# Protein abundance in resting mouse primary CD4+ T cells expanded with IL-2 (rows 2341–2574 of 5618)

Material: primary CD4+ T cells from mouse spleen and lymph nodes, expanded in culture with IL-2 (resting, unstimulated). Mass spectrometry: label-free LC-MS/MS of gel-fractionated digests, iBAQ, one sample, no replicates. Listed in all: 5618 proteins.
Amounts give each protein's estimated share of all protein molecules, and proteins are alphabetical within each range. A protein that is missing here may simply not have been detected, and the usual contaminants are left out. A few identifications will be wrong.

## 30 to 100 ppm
- Alanyl-tRNA editing protein Aarsd1 (Aarsd1) [Q3THG9]
- Medium-chain specific acyl-CoA dehydrogenase, mitochondrial (Acadm) [P45952]
- Beta-centractin (Actr1b) [Q8R5C5]
- ADP-dependent glucokinase (Adpgk) [Q8VDL4]
- Acylglycerol kinase, mitochondrial (Agk) [Q9ESW4]
- A-kinase anchor protein 13 (Akap13) [E9Q394]
- Aflatoxin B1 aldehyde reductase member 2 (Akr7a2) [Q8CG76]
- RNA demethylase ALKBH5 (Alkbh5) [Q3TSG4]
- AP-3 complex subunit sigma-1 (Ap3s1) [Q9DCR2]
- Rho GTPase-activating protein 25 (Arhgap25) [Q8BYW1]
- Sarcoplasmic/endoplasmic reticulum calcium ATPase regulator ARLN (Arln) [Q99M08]
- T-cell ecto-ADP-ribosyltransferase 2 (Art2b) [O35975]
- Acid ceramidase (Asah1) [Q9WV54]
- 18S rRNA (guanine-N(7))-methyltransferase (Bud23) [Q9CY21]
- Calumenin (Calu) [Q6XLQ8]
- Coiled-coil domain-containing protein 124 (Ccdc124) [Q9D8X2]
- C-C chemokine receptor type 7 (Ccr7) [P47774]
- Cell division cycle protein 16 homolog (Cdc16) [Q8R349]
- Centrosomal protein of 55 kDa (Cep55) [Q8BT07]
- Centrin-2 (Cetn2) [Q9R1K9]
- Anamorsin (Ciapin1) [Q8WTY4]
- COX assembly mitochondrial protein homolog (Cmc1) [Q9CPZ8]
- CKLF-like MARVEL transmembrane domain-containing protein 7 (Cmtm7) [Q9ESD6]
- COMM domain-containing protein 3 (Commd3) [Q63829]
- Dynactin subunit 4 (Dctn4) [Q8CBY8]
- Protein DDI1 homolog 2 (Ddi2) [A2ADY9]
- DENN domain-containing protein 4B (Dennd4b) [Q3U1Y4]
- Pre-mRNA-splicing factor ATP-dependent RNA helicase DHX16 (Dhx16) [G3X8X0]
- DnaJ homolog subfamily B member 1 (Dnajb1) [Q9QYJ3]
- Delta(3,5)-Delta(2,4)-dienoyl-CoA isomerase, mitochondrial (Ech1) [O35459]
- Translation initiation factor eIF2B subunit epsilon (Eif2b5) [Q8CHW4]
- Elongator complex protein 2 (Elp2) [Q91WG4]
- Protein C-ets-1 (Ets1) [P27577]
- Fas apoptotic inhibitory molecule 1 (Faim) [Q9WUD8]
- Protein FAM114A2 (Fam114a2) [Q8VE88]
- Fragile X messenger ribonucleoprotein 1 (Fmr1) [P35922]
- Formin-binding protein 4 (Fnbp4) [Q6ZQ03]
- Focadhesin (Focad) [A2AKG8]
- Far upstream element (FUSE) binding protein 3 (Fubp3) [A2AJ72]
- Golgi to ER traffic protein 4 homolog (Get4) [Q9D1H7]
- Glutamine--fructose-6-phosphate aminotransferase [isomerizing] 1 (Gfpt1) [P47856]
- G protein-coupled receptor kinase 6 (Grk6) [O70293]
- Glycogen synthase kinase-3 alpha (Gsk3a) [Q2NL51]
- Glycogenin-1 (Gyg1) [Q9R062]
- Very-long-chain (3R)-3-hydroxyacyl-CoA dehydratase 3 (Hacd3) [Q8K2C9]
- E3 ubiquitin-protein ligase HECTD1 (Hectd1) [Q69ZR2]
- DNA helicase B (Helb) [Q6NVF4]
- Integrator complex subunit 13 (IntS13) [Q8QZV7]
- Importin-11 (Ipo11) [Q8K2V6]
- Integrin alpha-4 (Itga4) [Q00651]
- Integrin alpha-V (Itgav) [P43406]
- Jupiter microtubule associated homolog 2 (Jpt2) [Q6PGH2]
- Alpha-ketoglutarate dehydrogenase component 4 (Kgd4) [Q9CQX8]
- Kinesin light chain 1 (Klc1) [O88447]
- Ribosomal biogenesis protein LAS1L (Las1l) [A2BE28]
- Mitochondrial proton/calcium exchanger protein (Letm1) [Q9Z2I0]
- Alpha-mannosidase 2 (Man2a1) [P27046]
- Dual specificity mitogen-activated protein kinase kinase 2 (Map2k2) [Q63932]
- Adenylyltransferase and sulfurtransferase MOCS3 (Mocs3) [A2BDX3]
- Mortality factor 4-like protein 1 (Morf4l1) [P60762]
- Mannose-P-dolichol utilization defect 1 protein (Mpdu1) [Q9R0Q9]
- U3 small nucleolar ribonucleoprotein protein MPP10 (Mphosph10) [Q810V0]
- 55 kDa erythrocyte membrane protein (Mpp1) [P70290]
- Large ribosomal subunit protein uL15m (Mrpl15) [Q9CPR5]
- Large ribosomal subunit protein uL16m (Mrpl16) [Q99N93]
- Small ribosomal subunit protein uS2m (Mrps2) [Q924T2]
- Small ribosomal subunit protein bS21m (Mrps21) [P58059]
- Small ribosomal subunit protein bS6m (Mrps6) [P58064]
- RNA-binding protein Musashi homolog 2 (Msi2) [Q920Q6]
- Diphosphomevalonate decarboxylase (Mvd) [Q99JF5]
- Unconventional myosin-Ic (Myo1c) [Q9WTI7]
- ATP-dependent (S)-NAD(P)H-hydrate dehydratase (Naxd) [Q9CZ42]
- Nuclear receptor coactivator 3 (Ncoa3) [O09000]
- Protein NDRG3 (Ndrg3) [Q9QYF9]
- NADH dehydrogenase [ubiquinone] 1 beta subcomplex subunit 11, mitochondrial (Ndufb11) [O09111]
- Negative elongation factor A (Nelfa) [Q8BG30]
- MKI67 FHA domain-interacting nucleolar phosphoprotein (Nifk) [Q91VE6]
- Nucleolar protein 16 (Nop16) [Q9CPT5]
- Histone-lysine N-methyltransferase NSD2 (Nsd2) [Q8BVE8]
- Tudor-interacting repair regulator protein (Nudt16l1) [Q8VHN8]
- Nuclear valosin-containing protein-like (Nvl) [Q9DBY8]
- ADP-ribose glycohydrolase OARD1 (Oard1) [Q8R5F3]
- Protein O-GlcNAcase (Oga) [Q9EQQ9]
- Dynamin-like GTPase OPA1, mitochondrial (Opa1) [P58281]
- Protein mono-ADP-ribosyltransferase PARP14 (Parp14) [Q2EMV9]
- PAX3- and PAX7-binding protein 1 (Paxbp1) [P58501]
- PCNA-associated factor (Pclaf) [Q9CQX4]
- Retinal rod rhodopsin-sensitive cGMP 3',5'-cyclic phosphodiesterase subunit delta (Pde6d) [O55057]
- Peroxisomal membrane protein PEX14 (Pex14) [Q9R0A0]
- DNA polymerase epsilon catalytic subunit A (Pole) [Q9WVF7]
- DNA-directed RNA polymerases I and III subunit RPAC2 (Polr1d) [P97304]
- Papillary Renal Cell carcinoma (Translocation-associated) (Prcc) [Q9EQC8]
- Pseudouridylate synthase 1 homolog (Pus1) [Q9WU56]
- Ran-binding protein 9 (Ranbp9) [P69566]
- RAS guanyl-releasing protein 2 (Rasgrp2) [Q9QUG9]
- Histone deacetylase complex subunit SAP30 (Sap30) [O88574]
- Secretory carrier-associated membrane protein 3 (Scamp3) [O35609]
- Syntenin-1 (Sdcbp) [O08992]
- Signal peptidase complex catalytic subunit SEC11C (Sec11c) [Q9D8V7]
- Serine incorporator 3 (Serinc3) [Q9QZI9]
- Kinetochore protein Spc24 (Spc24) [Q9D083]
- Stromal interaction molecule 1 (Stim1) [P70302]
- Syntaxin-4 (Stx4) [P70452]
- Syntaxin-8 (Stx8) [O88983]
- Transport and Golgi organization 2 homolog (Tango2) [P54797]
- TBC1 domain family member 1 (Tbc1d1) [Q60949]
- F-box-like/WD repeat-containing protein TBL1X (Tbl1x) [Q9QXE7]
- Testis-expressed protein 10 (Tex10) [Q3URQ0]
- Testis-expressed protein 30 (Tex30) [Q3TUU5]
- THO complex subunit 5 homolog (Thoc5) [Q8BKT7]
- tRNA (guanine(6)-N(2))-methyltransferase THUMP3 (Thumpd3) [P97770]
- Transmembrane 9 superfamily member 4 (Tm9sf4) [Q8BH24]
- Transmembrane emp24 domain-containing protein 4 (Tmed4) [Q8R1V4]
- Transmembrane protein 11, mitochondrial (Tmem11) [Q8BK08]
- Sigma intracellular receptor 2 (Tmem97) [Q8VD00]
- Mitochondrial import receptor subunit TOM6 homolog (Tomm6) [Q9CQN3]
- Torsin-1A-interacting protein 1 (Tor1aip1) [Q921T2]
- E3 ubiquitin/ISG15 ligase TRIM25 (Trim25) [Q61510]
- E3 ubiquitin-protein ligase TRIP12 (Trip12) [G5E870]
- Pre-rRNA-processing protein TSR1 homolog (Tsr1) [Q5SWD9]
- Alpha-taxilin (Txlna) [Q6PAM1]
- Thioredoxin domain-containing protein 9 (Txndc9) [Q9CQ79]
- Ubiquitin-conjugating enzyme E2 S (Ube2s) [Q921J4]
- Putative E3 ubiquitin-protein ligase UBR7 (Ubr7) [Q8BU04]
- Regulator of nonsense transcripts 2 (Upf2) [A2AT37]
- Ubiquitin carboxyl-terminal hydrolase 24 (Usp24) [B1AY13]
- rRNA-processing protein UTP23 homolog (Utp23) [Q9CX11]
- U3 small nucleolar RNA-associated protein 4 homolog (Utp4) [Q8R2N2]
- Utrophin (Utrn) [E9Q6R7]
- Vacuolar protein sorting-associated protein 26C (Vps26c) [O35075]
- Vacuolar protein-sorting-associated protein 36 (Vps36) [Q91XD6]
- WASH complex subunit 2 (Washc2) [Q6PGL7]

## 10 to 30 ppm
- Complex I assembly factor ACAD9, mitochondrial (Acad9) [Q8JZN5]
- Alpha-aminoadipic semialdehyde dehydrogenase (Aldh7a1) [Q9DBF1]
- N-acetylglucosamine-6-phosphate deacetylase (Amdhd2) [Q8JZV7]
- ADP-ribosylation factor GTPase-activating protein 2 (Arfgap2) [Q99K28]
- Brefeldin A-inhibited guanine nucleotide-exchange protein 1 (Arfgef1) [G3X9K3]
- Rho GTPase activating protein 9 (Arhgap9) [Q8QZW8]
- Set1/Ash2 histone methyltransferase complex subunit ASH2 (Ash2l) [Q91X20]
- Methylglutaconyl-CoA hydratase, mitochondrial (Auh) [Q9JLZ3]
- BAG family molecular chaperone regulator 1 (Bag1) [Q60739]
- B-cell lymphoma/leukemia 11B (Bcl11b) [Q99PV8]
- eIF5-mimic protein 1 (Bzw2) [Q91VK1]
- Calcium/calmodulin-dependent protein kinase type IV (Camk4) [P08414]
- G2/mitotic-specific cyclin-B1 (Ccnb1) [P24860]
- CD9 antigen (Cd9) [P40240]
- Cilia- and flagella-associated protein 20 (Cfap20) [Q8BTU1]
- Chromodomain helicase DNA binding protein 3 (Chd3) [B1AR17]
- Rab proteins geranylgeranyltransferase component A 1 (Chm) [Q9QXG2]
- Chromatin accessibility complex protein 1 (Chrac1) [Q9JKP8]
- Probable cytosolic iron-sulfur protein assembly protein CIAO1 (Ciao1) [Q99KN2]
- CDGSH iron-sulfur domain-containing protein 3, mitochondrial (Cisd3) [B1AR13]
- Coronin-2A (Coro2a) [Q8C0P5]
- Peroxisomal carnitine O-octanoyltransferase (Crot) [Q9DC50]
- DnaJ homolog subfamily B member 6 (Dnajb6) [O54946]
- E3 ubiquitin-protein ligase DTX3L (Dtx3l) [Q3UIR3]
- EEF1A lysine methyltransferase 1 (Eef1akmt1) [Q9CY45]
- Embigin (Emb) [P21995]
- GTPase Era, mitochondrial (Eral1) [Q9CZU4]
- Endoplasmic reticulum-Golgi intermediate compartment protein 1 (Ergic1) [Q9DC16]
- Guanylate-binding protein 3 (Gbp3) [Q61107]
- ATPase GET3 (Get3) [O54984]
- Growth hormone-inducible transmembrane protein (Ghitm) [Q91VC9]
- GMP reductase 2 (Gmpr2) [Q99L27]
- Gasdermin-D (Gsdmd) [Q9D8T2]
- Glycophorin-C (Gypc) [Q78HU7]
- HEAT repeat-containing protein 5B (Heatr5b) [Q8C547]
- 3-hydroxyisobutyryl-CoA hydrolase, mitochondrial (Hibch) [Q8QZS1]
- Voltage-gated hydrogen channel 1 (Hvcn1) [Q3U2S8]
- Isocitrate dehydrogenase [NADP] cytoplasmic (Idh1) [O88844]
- Immediate early response 3-interacting protein 1 (Ier3ip1) [Q9CR20]
- Insulin-like growth factor 2 mRNA-binding protein 3 (Igf2bp3) [Q9CPN8]
- Inner centromere protein (Incenp) [Q9WU62]
- Integrator complex subunit 9 (Ints9) [Q8K114]
- Protein IWS1 homolog (Iws1) [Q8C1D8]
- GTPase KRas (Kras) [P32883]
- Kinectin 1 (Ktn1) [A0A087WQQ5]
- Glutathione S-transferase LANCL1 (Lancl1) [O89112]
- Lanosterol synthase (Lss) [Q8BLN5]
- Putative RNA-binding protein Luc7-like 1 (Luc7l) [Q9CYI4]
- Alpha-mannosidase 2C1 (Man2c1) [Q91W89]
- Mitogen-activated protein kinase kinase kinase kinase 4 (Map4k4) [P97820]
- Methyl-CpG binding domain protein 3 (Mbd3) [D3YTR4]
- tRNA (guanine-N(7)-)-methyltransferase (Mettl1) [Q9Z120]
- ER membrane protein complex subunit 5 (Mmgt1) [Q8K273]
- Large ribosomal subunit protein mL41 (Mrpl41) [Q9CQN7]
- Large ribosomal subunit protein bL9m (Mrpl9) [Q99N94]
- NADH dehydrogenase [ubiquinone] 1 beta subcomplex subunit 6 (Ndufb6) [Q3UIU2]
- NADH dehydrogenase [ubiquinone] iron-sulfur protein 8, mitochondrial (Ndufs8) [Q8K3J1]
- Nucleolar protein 11 (Nol11) [Q8BJW5]
- N-terminal Xaa-Pro-Lys N-methyltransferase 1 (Ntmt1) [Q8R2U4]
- Opioid growth factor receptor (Ogfr) [Q99PG2]
- Protein kinase C and casein kinase substrate in neurons protein 2 (Pacsin2) [Q9WVE8]
- Poly(A)-specific ribonuclease PARN (Parn) [Q8VDG3]
- PDZ and LIM domain protein 2 (Pdlim2) [Q8R1G6]
- Serine/threonine-protein phosphatase PGAM5, mitochondrial (Pgam5) [Q8BX10]
- Inactive phospholipase C-like protein 2 (Plcl2) [Q8K394]
- DNA polymerase delta subunit 3 (Pold3) [Q9EQ28]
- DNA-directed RNA polymerase I subunit RPA1 (Polr1a) [O35134]
- DNA-directed RNA polymerases I and III subunit RPAC1 (Polr1c) [P52432]
- Peptidyl-prolyl cis-trans isomerase-like 4 (Ppil4) [Q9CXG3]
- Serine/threonine-protein phosphatase 2A 65 kDa regulatory subunit A beta isoform (Ppp2r1b) [Q7TNP2]
- Serine/threonine-protein kinase PRP4 homolog (Prp4k) [Q61136]
- Protein PRRC1 (Prrc1) [Q3UPH1]
- Pumilio homolog 3 (Pum3) [Q8BKS9]
- Periodic tryptophan protein 2 homolog (Pwp2) [Q8BU03]
- UPF0235 protein C15orf40 homolog (Q9CRC3)
- RNA-binding protein 27 (Rbm27) [Q5SFM8]
- RNA 3'-terminal phosphate cyclase (RtcA) [Q9D7H3]
- Runt-related transcription factor 3 (Runx3) [Q64131]
- SR-related CTD-associated factor 11 (Scaf11) [E9PZM7]
- Translocation protein SEC62 (Sec62) [Q8BU14]
- Septin-8 (Septin8) [Q8CHH9]
- Leukocyte elastase inhibitor (Serpinb9) [O08797]
- Signal-induced proliferation-associated protein 1 (Sipa1) [P46062]
- Signaling threshold-regulating transmembrane adapter 1 (Sit1) [Q8C503]
- Peroxisomal membrane protein PMP34 (Slc25a17) [O70579]
- Equilibrative nucleoside transporter 1 (Slc29a1) [Q9JIM1]
- Serine/threonine-protein kinase SMG1 (Smg1) [Q8BKX6]
- Tectonin beta-propeller repeat-containing protein 1 (Tecpr1) [Q80VP0]
- Tuftelin-interacting protein 11 (Tfip11) [Q9ERA6]
- Mitochondrial import inner membrane translocase subunit TIM44 (Timm44) [O35857]
- Voltage-gated monoatomic cation channel TMEM109 (Tmem109) [Q3UBX0]
- Protein disulfide-isomerase TMX3 (Tmx3) [Q8BXZ1]
- Tumor protein p63-regulated gene 1-like protein (Tprg1l) [Q9DBS2]
- non-specific serine/threonine protein kinase (Trp53rkb) [Q543M9]
- Tubulin beta-2B chain (Tubb2b) [Q9CWF2]
- Ubiquitin-conjugating enzyme E2 G2 (Ube2g2) [P60605]
- Ubiquitin recognition factor in ER-associated degradation protein 1 (Ufd1) [P70362]
- URB2 ribosome biogenesis 2 homolog (S. cerevisiae) (Urb2) [E9Q7L1]
- WASH complex subunit 3 (Washc3) [Q9CR27]
- Exportin-4 (Xpo4) [Q9ESJ0]
- Exportin-T (Xpot) [Q9CRT8]
- Outer kinetochore KNL1 complex subunit ZWINT (Zwint) [Q9CQU5]